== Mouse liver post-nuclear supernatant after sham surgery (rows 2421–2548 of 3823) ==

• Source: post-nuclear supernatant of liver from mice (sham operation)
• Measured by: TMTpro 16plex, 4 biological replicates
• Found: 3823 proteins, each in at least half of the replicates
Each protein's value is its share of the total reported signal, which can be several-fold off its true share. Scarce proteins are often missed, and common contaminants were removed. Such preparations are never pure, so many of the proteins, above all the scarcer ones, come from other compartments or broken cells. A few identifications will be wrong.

2421. Smpd2 | 51 ppm, annotated in: cell membrane
2422. Ppp6r1 | 51 ppm, annotated in: cytoplasm
2423. Inppl1 | 51 ppm, annotated in: cytoplasm and cytosol
2424. Rxra | 51 ppm, annotated in: nucleus and cytoplasm
2425. Ube4a | 51 ppm, annotated in: cytoplasm
2426. Rbbp4 | 51 ppm, annotated in: nucleus and chromosome
2427. Nfkb1 | 51 ppm, annotated in: cytoplasm and nucleus
2428. Itpr1 | 51 ppm, annotated in: endoplasmic reticulum and cytoplasmic vesicle
2429. Hsd17b10 | 50 ppm, annotated in: mitochondrion
2430. Rab21 | 50 ppm, annotated in: endoplasmic reticulum and Golgi
2431. Paf1 | 50 ppm, annotated in: nucleus
2432. Gbp9 | 50 ppm
2433. Usp7 | 50 ppm, annotated in: nucleus and cytoplasm
2434. Ambp | 50 ppm, annotated in: secreted and endoplasmic reticulum
2435. Nat8f2 | 50 ppm, annotated in: membrane
2436. Smap2 | 50 ppm, annotated in: cytoplasm
2437. Errfi1 | 50 ppm, annotated in: cytoplasm and cell membrane
2438. Sgta | 50 ppm, annotated in: cytoplasm and nucleus
2439. Fcsk | 50 ppm
2440. Ints12 | 50 ppm, annotated in: nucleus
2441. Lyz2 | 50 ppm, annotated in: secreted
2442. F11 | 50 ppm, annotated in: secreted
2443. Tmem9 | 50 ppm, annotated in: lysosome and late endosome membrane
2444. Nmnat1 | 50 ppm, annotated in: nucleus and cytoplasm
2445. Plekhf1 | 50 ppm, annotated in: nucleus and cytoplasm
2446. Txndc17 | 50 ppm, annotated in: cytoplasm
2447. Clmn | 50 ppm, annotated in: membrane and cytoplasm
2448. Ptpa | 50 ppm, annotated in: cytoplasm and nucleus
2449. Creb1 | 50 ppm, annotated in: nucleus
2450. Septin4 | 50 ppm, annotated in: cytoplasm and cell projection
2451. Snap47 | 50 ppm, annotated in: endomembrane system and cytoplasm
2452. Znf622 | 50 ppm, annotated in: cytoplasm and nucleus
2453. Itga1 | 50 ppm, annotated in: membrane
2454. Kank2 | 50 ppm, annotated in: cytoplasm and mitochondrion
2455. Arl3 | 50 ppm, annotated in: Golgi and cytoplasm
2456. Capns1 | 49 ppm, annotated in: cytoplasm and cell membrane
2457. Nat10 | 49 ppm, annotated in: nucleus and nucleolus
2458. Cpped1 | 49 ppm, annotated in: cytoplasm
2459. Nhsl3 | 49 ppm
2460. Skic8 | 49 ppm, annotated in: nucleus and cytoplasm
2461. Ube2z | 49 ppm, annotated in: cytoplasm and nucleus
2462. S100a13 | 49 ppm, annotated in: cytoplasm and secreted
2463. Gemin5 | 49 ppm, annotated in: nucleus and nucleoplasm
2464. Eif3k | 49 ppm, annotated in: nucleus and cytoplasm
2465. Cog1 | 49 ppm, annotated in: Golgi
2466. Icam1 | 49 ppm, annotated in: membrane
2467. Cnot3 | 49 ppm, annotated in: nucleus and cytoplasm
2468. Dhx36 | 49 ppm, annotated in: nucleus and cytoplasm
2469. Htatsf1 | 49 ppm, annotated in: nucleus and chromosome
2470. Cyp2c54 | 49 ppm, annotated in: endoplasmic reticulum and microsome membrane
2471. Gosr2 | 49 ppm, annotated in: Golgi and endoplasmic reticulum
2472. Cda | 49 ppm
2473. Eci1 | 49 ppm, annotated in: mitochondrion
2474. Dazap1 | 49 ppm, annotated in: cytoplasm and nucleus
2475. H2-L | 48 ppm, annotated in: membrane
2476. Rassf8 | 48 ppm
2477. Kcmf1 | 48 ppm, annotated in: cytoplasm and late endosome
2478. Tns2 | 48 ppm, annotated in: cell junction and focal adhesion
2479. Wapl | 48 ppm, annotated in: nucleus and chromosome
2480. Qsox1 | 48 ppm, annotated in: Golgi and secreted
2481. Arfgap1 | 48 ppm, annotated in: cytoplasm and Golgi
2482. Chchd3 | 48 ppm, annotated in: mitochondrion and cytoplasm
2483. Cox6c | 48 ppm, annotated in: mitochondrion
2484. H2ac15 | 48 ppm, annotated in: nucleus and chromosome
2485. Prpf38b | 48 ppm, annotated in: nucleus
2486. Galnt2 | 48 ppm, annotated in: Golgi and secreted
2487. Mark3 | 48 ppm, annotated in: cell membrane and cell projection
2488. Prkca | 48 ppm, annotated in: cytoplasm and cell membrane
2489. Crybg1 | 48 ppm
2490. Rmdn1 | 48 ppm, annotated in: cytoplasm and cytoskeleton
2491. Sgk2 | 48 ppm, annotated in: cytoplasm and nucleus
2492. Uqcrq | 48 ppm, annotated in: mitochondrion
2493. Shroom2 | 48 ppm, annotated in: apical cell membrane and cell junction
2494. Smarcd2 | 48 ppm, annotated in: nucleus
2495. Uck1 | 48 ppm
2496. Naa16 | 48 ppm
2497. Ighg1 | 47 ppm, annotated in: cell membrane
2498. Akap1 | 47 ppm, annotated in: mitochondrion and endoplasmic reticulum
2499. Cops6 | 47 ppm, annotated in: cytoplasm and nucleus
2500. Dis3l | 47 ppm, annotated in: cytoplasm
2501. Magi1 | 47 ppm, annotated in: cytoplasm and cell membrane
2502. Nudt19 | 47 ppm, annotated in: peroxisome
2503. Hnrnph2 | 47 ppm, annotated in: nucleus and nucleoplasm
2504. Grb14 | 47 ppm, annotated in: cytoplasm and endosome membrane
2505. Ahsa2 | 47 ppm
2506. Itsn2 | 47 ppm, annotated in: cytoplasm
2507. Cwc27 | 47 ppm, annotated in: nucleus
2508. Chp1 | 47 ppm, annotated in: nucleus and cytoplasm
2509. Trim32 | 47 ppm, annotated in: cytoplasm
2510. Acp6 | 47 ppm, annotated in: mitochondrion
2511. Add3 | 47 ppm, annotated in: cytoplasm and cytoskeleton
2512. Lipe | 47 ppm, annotated in: cell membrane and membrane
2513. Eps15 | 47 ppm, annotated in: cytoplasm and cell membrane
2514. Inpp5b | 46 ppm, annotated in: cytoplasm and cytosol
2515. Exoc4 | 46 ppm, annotated in: midbody and midbody ring
2516. Hsd17b7 | 46 ppm, annotated in: endoplasmic reticulum
2517. Ap2s1 | 46 ppm, annotated in: cell membrane and membrane
2518. Anapc7 | 46 ppm, annotated in: cytoplasm and cytoskeleton
2519. Serping1 | 46 ppm, annotated in: secreted
2520. Acyp1 | 46 ppm
2521. Gm4952 | 46 ppm, annotated in: mitochondrion
2522. Rbks | 46 ppm, annotated in: cytoplasm and nucleus
2523. Gtf2e2 | 46 ppm, annotated in: nucleus
2524. Leo1 | 46 ppm, annotated in: nucleus
2525. Serf2 | 46 ppm
2526. Pik3r4 | 46 ppm, annotated in: late endosome and cytoplasmic vesicle
2527. Rab4a | 46 ppm, annotated in: membrane and cytoplasm
2528. Rin3 | 45 ppm, annotated in: cytoplasm and cytoplasmic vesicle
2529. Grb7 | 45 ppm, annotated in: cytoplasm and cell projection
2530. Cisd2 | 45 ppm, annotated in: endoplasmic reticulum and mitochondrion
2531. Slc38a3 | 45 ppm, annotated in: cell membrane and basolateral cell membrane
2532. Git1 | 45 ppm, annotated in: cytoplasm and presynapse
2533. Sult1b1 | 45 ppm, annotated in: cytoplasm
2534. Acap2 | 45 ppm, annotated in: endosome membrane and cell membrane
2535. Pml | 45 ppm, annotated in: nucleus and nucleoplasm
2536. Tmco1 | 45 ppm, annotated in: endoplasmic reticulum and Golgi
2537. Surf6 | 45 ppm, annotated in: nucleus and nucleoplasm
2538. Vamp8 | 45 ppm, annotated in: lysosome and late endosome membrane
2539. Ewsr1 | 45 ppm, annotated in: nucleus and cytoplasm
2540. Ap3m1 | 45 ppm, annotated in: Golgi and cytoplasmic vesicle membrane
2541. Cab39 | 45 ppm, annotated in: cytoplasm
2542. Kctd12 | 45 ppm, annotated in: presynaptic cell membrane and postsynaptic cell membrane
2543. Htt | 45 ppm, annotated in: cytoplasm and nucleus
2544. Insr | 45 ppm, annotated in: cell membrane and recycling endosome membrane
2545. Rexo2 | 45 ppm, annotated in: mitochondrion and cytoplasm
2546. Ccdc9 | 45 ppm
2547. Ptk2 | 45 ppm, annotated in: cell junction and focal adhesion
2548. Fn3krp | 45 ppm